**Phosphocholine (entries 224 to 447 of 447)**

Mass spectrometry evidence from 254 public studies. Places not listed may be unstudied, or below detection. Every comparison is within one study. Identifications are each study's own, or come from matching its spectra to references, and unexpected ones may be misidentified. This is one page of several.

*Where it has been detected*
kidney epithelial cells (Mus musculus): 1 study
mesenchymal stem cells (Mus musculus): 1 study
spleen B cells (Mus musculus): 1 study
hypothalamus neurons (Mus musculus): 1 study
tumor-associated myeloid cells (Mus musculus): 1 study
large intestine contents (Mus musculus): 1 study
large intestine contents (Mus musculus with Eggerthella lenta): 1 study
choroid plexus (Mus musculus): 1 study
cultured kidney cells (Mus musculus): 1 study
fetal brain (Mus musculus): 1 study
fetal heart (Mus musculus): 1 study
fetal liver (Mus musculus): 1 study
MEL cells (Mus musculus): 1 study
erythroid progenitor cells (Mus musculus): 1 study
embryonic liver (Mus musculus): 1 study
embryonic cerebrospinal fluid (Mus musculus): 1 study
colon mucosa (Mus musculus): 1 study
extraocular muscle (Mus musculus): 1 study
quadriceps muscle (Mus musculus): 1 study
microglia (Mus musculus): 1 study
stomach contents (Mus musculus): 1 study
proximal small intestine contents (Mus musculus): 1 study
mid small intestine contents (Mus musculus): 1 study
distal small intestine contents (Mus musculus): 1 study
white adipose tissue (Mus musculus): 1 study
amygdala (Mus musculus): 1 study
hippocampus (Mus musculus): 1 study
bronchoalveolar lavage fluid (Mus musculus): 1 study
lung tumor-derived cell lines (Mus musculus): 1 study
gastrocnemius muscle (Mus musculus): 1 study
natural killer cells (Mus musculus): 1 study
small intestine (Mus musculus): 1 study
portal vein plasma (Mus musculus): 1 study
small cell lung cancer cells (Mus musculus): 1 study
small intestine lumen (Mus sp.): 1 study
edible part (Musa acuminata): 1 study
multiple tissues (Musa balbisiana): 1 study
several tissues (Nephrolepis auriculata): 1 study
several tissues (Nyssa sinensis): 1 study
edible part (Ocimum basilicum): 1 study
plant tissue (Oenanthe javanica): 1 study
plant tissue (Opuntia dillenii): 1 study
plant tissue (Ormosia hosiei): 1 study
skeletal muscle (Oryctolagus cuniculus): 1 study
mixed tissues (Oryza sativa): 1 study
several tissues (Osmanthus fragrans): 1 study
rumen fluid (Ovis aries): 1 study
plant tissue (Passiflora edulis): 1 study
coral (Pavona decussata): 1 study
cultured cells (Penicillium sp.): 1 study
plant tissue (Perilla frutescens): 1 study
plant tissue (Persicaria chinensis): 1 study
fruit (Phoenix dactylifera): 1 study
plant tissue (Phyllostachys edulis): 1 study
fruit (Physalis pruinosa): 1 study
whole plant tissues (Physcomitrium patens): 1 study
plant tissue (Pinellia ternata): 1 study
leaf (Piper): 1 study
plant extract (Piper fimbriulatum): 1 study
stem (Piper methysticum): 1 study
plant tissue (Pithecellobium dulce): 1 study
red blood cells (Plasmodium falciparum with Homo sapiens): 1 study
infected red blood cells (Plasmodium falciparum with Homo sapiens): 1 study
plant tissue (Platycodon grandiflorus): 1 study
plant tissue (Pleuropterus multiflorus): 1 study
plant tissue (Polygonatum cyrtonema): 1 study
cultured cells (Porphyromonas gingivalis): 1 study
plant tissue (Portulaca oleracea): 1 study
several tissues (Raphanus sativus): 1 study
brain (Rattus norvegicus): 1 study
amniotic fluid (Rattus norvegicus): 1 study
cortex (Rattus norvegicus): 1 study
gastrocnemius muscle (Rattus norvegicus): 1 study
skeletal muscle (vastus lateralis) (Rattus norvegicus): 1 study
heart (Rattus norvegicus): 1 study
kidney (Rattus norvegicus): 1 study
adrenal gland (Rattus norvegicus): 1 study
colon (Rattus norvegicus): 1 study
spleen (Rattus norvegicus): 1 study
ovary (Rattus norvegicus): 1 study
lung (Rattus norvegicus): 1 study
small intestine (Rattus norvegicus): 1 study
brown adipose tissue (Rattus norvegicus): 1 study
white adipose tissue (Rattus norvegicus): 1 study
vena cava (Rattus norvegicus): 1 study
cerebrospinal fluid (Rattus norvegicus): 1 study
bone mesenchymal stem cells (Rattus norvegicus): 1 study
plant tissue (Rhynchosia volubilis): 1 study
plant tissue (Rosa multiflora): 1 study
yeast (Saccharomyces cerevisiae): 1 study
cultured cells (Saccharomyces cerevisiae): 1 study
mixed tissues (Sagittaria trifolia): 1 study
plant tissue (Scutellaria barbata): 1 study
plant tissue (Selaginella moellendorffii): 1 study
plant tissue (Sesbania cannabina): 1 study
fruit core (Solanum lycopersicum): 1 study
fruit endocarp (Solanum lycopersicum): 1 study
leaf (Solanum lycopersicum): 1 study
fruit locular tissue (Solanum lycopersicum): 1 study
fruit mesocarp (Solanum lycopersicum): 1 study
fruit placenta (Solanum lycopersicum): 1 study
root (Solanum lycopersicum): 1 study
seed (Solanum lycopersicum): 1 study
seedling (Solanum lycopersicum): 1 study
fruit skin (Solanum lycopersicum): 1 study
stem (Solanum lycopersicum): 1 study
edible part (Solanum lycopersicum): 1 study
plant tissue (Solanum nigrum): 1 study
edible part (Solanum tuberosum): 1 study
several tissues (Solidago canadensis): 1 study
edible part (Spinacia oleracea): 1 study
midgut contents (Spodoptera frugiperda): 1 study
plant tissue (Stemona japonica): 1 study
mixed tissues (Syzygium hancei): 1 study
blood plasma (Tamiasciurus hudsonicus): 1 study
whole plant (Taraxacum mongolicum): 1 study
mixed tissues (Taxus wallichiana): 1 study
mixed tissues (Toxicodendron succedaneum): 1 study
several tissues (Triticum aestivum): 1 study
grain (Triticum aestivum): 1 study
flag leaf (Triticum aestivum): 1 study
plant tissue (Vachellia farnesiana): 1 study
plant tissue (Vernicia fordii): 1 study
leaf (Zea mays): 1 study
endosperm (Zea mays): 1 study
kernel (Zea mays): 1 study
edible part (Zea mays): 1 study
dental plaque (microbial community with Homo sapiens): 1 study
cultured cells (fungal symbiont): 1 study

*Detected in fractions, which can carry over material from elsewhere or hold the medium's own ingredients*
culture medium (Mus musculus): 2 studies
egg, polar extract (Apis mellifera): 1 study
culture medium (Caenorhabditis elegans): 1 study
cultured cells, ethyl acetate extract of culture broth (Escherichia coli): 1 study
breast milk, fat fraction (Homo sapiens): 1 study
breast milk, skim fraction (Homo sapiens): 1 study
HT-29 cells, culture medium (Homo sapiens): 1 study
Caco-2 cells, culture medium (Homo sapiens): 1 study
culture medium (Homo sapiens): 1 study
CAR-T cells, culture medium (Homo sapiens): 1 study
lymphoblastoid cell lines, culture medium (Homo sapiens): 1 study
neural progenitor cells, culture medium (Homo sapiens): 1 study
heart interstitial fluid, interstitial fluid (Mus musculus): 1 study
kidney interstitial fluid, interstitial fluid (Mus musculus): 1 study
liver interstitial fluid, interstitial fluid (Mus musculus): 1 study
lung interstitial fluid, interstitial fluid (Mus musculus): 1 study
mesenchymal stem cells, cytosol (Mus musculus): 1 study
mesenchymal stem cells, mitochondria (Mus musculus): 1 study
cultured cells, culture medium (Veillonella parvula): 1 study

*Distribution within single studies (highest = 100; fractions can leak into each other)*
Mus musculus: kidney 100, liver 74, lung 53, heart 27
Mus musculus: liver interstitial fluid interstitial fluid 100, kidney interstitial fluid interstitial fluid 54, heart interstitial fluid interstitial fluid 30, lung interstitial fluid interstitial fluid 22
Homo sapiens: HK-2 cells 100, 786-O cells 42, 786-M2A cells 30, 786-M1A cells 24

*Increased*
270 min into clamp vs baseline, in PCOS, in EDTA blood samples from adolescents: 1.6x (n=18)
immediately after sprint-interval exercise vs before exercise, in blood plasma of untrained adult men in the sprint-interval exercise arm: 1.6x (n=10)
diabetic vs healthy, both fasted, in serum of pet dogs: 1.7x (n=9)
diabetic vs healthy, both fed, in serum of pet dogs: 1.8x (n=6)
offspring high-fat diet vs control diet, mothers on control diet, in serum of adult male C57BL/6J mice: 1.7x (n=7)
JX06 vs no JX06, both LPS-primed and ATP-stimulated, in bone marrow-derived macrophages from mice, cultured with L929-conditioned medium: 1.6x (n=4)
IL-4 (20 ng/ml, 16 h) vs untreated, in wild-type, in bone marrow-derived macrophages from C57BL/6J mice: 2.2x (n=4)
Sirt2 knockout vs wild type, in CD8+ T cells purified from mouse spleen and stimulated with anti-CD3 for 72 h: 2.5x (n=4)
GSH1 deletion vs wild type, in Saccharomyces cerevisiae cells grown in synthetic complete medium: 5x (n=5)
48 h vs 6 h of growth in Gifu-R medium, in anaerobic liquid cultures of Eggerthella lenta (cells and medium): 1.5x (n=3)
48 h vs 6 h of growth in Mega-R medium, in anaerobic liquid cultures of Eggerthella lenta (cells and medium): 1.9x (n=3)
medium conditioned 24 h by pulmonary artery smooth muscle cells vs fresh growth medium, in complete vascular smooth muscle cell growth medium vs complete vascular smooth muscle cell growth medium, not exposed to cells: 44x (n=3)
SHIN1 plus inosine vs SHIN1 alone (48 h), in lineage-depleted erythroid progenitor cells from E14.5 mouse fetal liver, expanded in culture: 6.5x (n=3)
Altered Schaedler flora colonization vs germ-free, in feces of adult male C57BL/6 mice: 4.7x (n=6)
specific pathogen free microbiota vs germ-free, in feces of adult male C57BL/6 mice: 53x (n=6)
8 days vs 0 days of storage, water control, in fruit of apricot cultivar Chuanzhihong stored at 25 °C: 2.4x (n=3)
cecal ligation and puncture sepsis (24 h) vs sham, both given 12C-serine, in kidney of adult mice: 4.5x (n=4)
hypoxia vs normoxia, in bone marrow mesenchymal stem cells from mouse, commercially obtained, cultured: 6.2x (n=4)
hypoxia vs normoxia, in cytosolic fraction of mouse bone marrow mesenchymal stem cells, cultured: 3.2x (n=4)
hypoxia vs normoxia, in mitochondrial fraction of mouse bone marrow mesenchymal stem cells, cultured: 5.9x (n=4)
BCS plus copper chloride vs BCS alone, in human NALM6 leukemia cells: 2.7x (n=3)
Babesia divergens infection vs uninfected, in human A+ erythrocyte cultures (pellets): 11x (n=5)
E8I-Cre ATF4 transgene expression vs no-Cre control, in CD3/CD28-activated OT-1 T cells from mouse splenocytes: 2.3x (n=4)

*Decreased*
786-M1A ccRCC cells vs HK2 renal epithelial cells, in human 786-M1A clear cell renal carcinoma metastatic cells cultured in Plasmax with 2.5% FBS vs human HK2 renal proximal tubule epithelial cells cultured in Plasmax with 2.5% FBS: 2.8x (n=12)
786-M1A metastatic renal carcinoma cells vs HK2 kidney epithelial cells, in conditioned culture medium of human 786-M1A renal carcinoma cells vs conditioned culture medium of human HK2 kidney epithelial cells: 3.5x (n=5)
metastatic 786-M1A vs primary-derived 786-O cells, in conditioned culture medium of human 786-M1A renal carcinoma cells vs conditioned culture medium of human 786-O renal carcinoma cells: 1.6x (n=5)
786-M2A ccRCC cells vs HK2 renal epithelial cells, in human 786-M2A clear cell renal carcinoma metastatic cells cultured in Plasmax with 2.5% FBS vs human HK2 renal proximal tubule epithelial cells cultured in Plasmax with 2.5% FBS: 2.5x (n=12)
786-O ccRCC cells vs HK2 renal epithelial cells, in human 786-O clear cell renal carcinoma cells cultured in Plasmax with 2.5% FBS vs human HK2 renal proximal tubule epithelial cells cultured in Plasmax with 2.5% FBS: 1.7x (n=12)
786-O renal carcinoma cells vs HK2 kidney epithelial cells, in conditioned culture medium of human 786-O renal carcinoma cells vs conditioned culture medium of human HK2 kidney epithelial cells: 2.2x (n=5)
doxycycline (endogenous NRF2 knockdown, full-length NRF2 rescue) vs no doxycycline, in human A549 lung cancer cells with doxycycline-inducible NRF2 shRNA and shRNA-resistant full-length NRF2: 1.5x (n=4)
STZ plus high-fat diet (STAM) vs control at 7 weeks of age, in serum of male C57BL/6 STAM-model mice at 7 weeks of age: 1.9x (n=5)
LPS priming and ATP stimulation vs untreated, in bone marrow-derived macrophages from mice, cultured with L929-conditioned medium: 4.3x (n=4)
bleomycin (1 week) vs saline, in bronchoalveolar lavage fluid of adult male C57BL/6 mice: 4x (n=6)
bleomycin (4 weeks) vs saline, in bronchoalveolar lavage fluid of adult male C57BL/6 mice: 2x (n=6)
high-fat diet (placebo water) vs chow diet, in cecal contents of 129S1/SvImJ mice: 2.2x (n=4)
high-fat diet (placebo water) vs chow diet, in cecal contents of 129S6/SvEvTac mice: 3.8x (n=4)
metronidazole vs placebo, both on high-fat diet, in cecal contents of 129S1/SvImJ mice: 7.2x (n=4)
vancomycin vs placebo, both on high-fat diet, in cecal contents of 129S1/SvImJ mice: 2.8x (n=4); this study has 2 more such comparisons
129S6 vs C57BL/6J, in cecal contents of male 129S6 mice fed a high-fat diet vs cecal contents of male C57BL/6J mice fed a high-fat diet: 6.9x (n=6)
MMV000073 vs DMSO, in trophozoite-stage Plasmodium falciparum 3D7 parasites in cultured human red blood cells: 1.5x (n=4)
MMV397264 vs DMSO, in trophozoite-stage Plasmodium falciparum 3D7 parasites in cultured human red blood cells: 1.6x (n=4)
RBP42 knockdown (2 days) vs wild type, in bloodstream-form Trypanosoma brucei brucei RBP42Ty1 conditional knockdown cells: 1.6x (n=4)
amoxicillin vs vehicle, in luminal contents of the distal small intestine of C57BL/6 mice: 10x (n=6)
diapause-inducing short-day vs diapause-averting long-day photoperiod, in 11-day-old eggs of Aedes albopictus: 1.6x (n=4)
SHIN1 (48 h) vs vehicle, in lineage-depleted erythroid progenitor cells from E14.5 mouse fetal liver, expanded in culture: 6.8x (n=3)
high temperature vs control temperature, 10 days, in flag leaves of stay-green bread wheat genotype: 2.3x (n=6)
Dars2 knockout vs control, both Dars2 fl/fl mice given tamoxifen, in intestinal epithelial cells from the proximal small intestine of adult Dars2 fl/fl mice: 1.9x (n=8)
100 nM folic acid vs 2,000 nM folic acid (6 days), in human K562 cells cultured in RPMI: 1.7x (n=4)
SHIN1 (1.25 uM, 48 h) vs vehicle, both in 2000 nM folic acid, in human K562 cells: 1.8x (n=3)
100 nM folic acid for 4 days vs 2,000 nM folic acid, in human K562 cells: 3.3x (n=4)
100 nM folic acid for 8 days vs 2,000 nM folic acid, in human K562 cells: 6.7x (n=3)
100 nM vs 2000 nM folic acid for 6 days, both with vehicle, in human K562 cells: 2.4x (n=4)
Fh1 knockout vs Fh1 floxed, both with Cas9 only, in Fh1 floxed mouse kidney epithelial cells expressing Cas9: 1.5x (n=3)
raga-1 RNAi vs empty vector RNAi, in RSP-6 overexpressing animals, in L1 larvae of Caenorhabditis elegans overexpressing RSP-6: 1.7x (n=3)
squamous cell carcinoma vs adenocarcinoma, in resected lung tumours from patients with lung cancer: 1.9x (n=16)
100 nM folic acid for 8 days vs 2,000 nM folic acid, in mouse erythroleukemia (MEL) cells in culture: 1.5x (n=3)
100 nM vs 2000 nM folic acid, both with vehicle, in mouse erythroleukemia (MEL) cells: 1.9x (n=4)
GF109203X vs vehicle, both at 100 nM folic acid, in mouse erythroleukemia (MEL) cells: 1.5x (n=4)
amoxicillin vs vehicle, in luminal contents of the mid small intestine of C57BL/6 mice: 3x (n=6)
BCS vs vehicle, in human NALM6 leukemia cells: 2.4x (n=3)
BCS vs vehicle, in human REH leukemia cells: 1.7x (n=3)
ASCL1-high neuroendocrine floaters vs ASCL1-low non-neuroendocrine stickers, in small cell lung cancer cells derived from Rb1/Trp53 floxed (RP) mouse tumours: 7.9x (n=10)
maturity period vs expansion period, in son bulbs of field-grown Corydalis yanhusuo: 1.7x (n=3)
radiation plus nanoparticle therapy vs radiation alone, in Gr1-positive tumor-associated myeloid cells isolated by magnetic beads from brain tumors of glioma-bearing mice: 1.9x (n=3)

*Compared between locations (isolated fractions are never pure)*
portal vein plasma vs cardiac plasma, both on chow diet, in Mus musculus blood plasma: 3.4x higher (n=8)
kidney vs heart, in Mus musculus: 2.6x higher (n=8)
liver vs kidney, in Mus musculus: 2.5x lower (n=3)
liver vs heart, in Mus musculus: 1.8x higher (n=8)
liver vs heart interstitial fluid, in Mus musculus interstitial fluid: 1.9x higher (n=8)
lung vs heart, in Mus musculus: 2x higher (n=7)
portal vein vs cardiac plasma, 129S1 mice, in Mus musculus: 2.1x higher (n=6)
portal vein vs cardiac plasma, 129S6 mice, in Mus musculus: 2.2x higher (n=6)
tumor interstitial fluid vs plasma, in Mus musculus: 18x higher (n=14)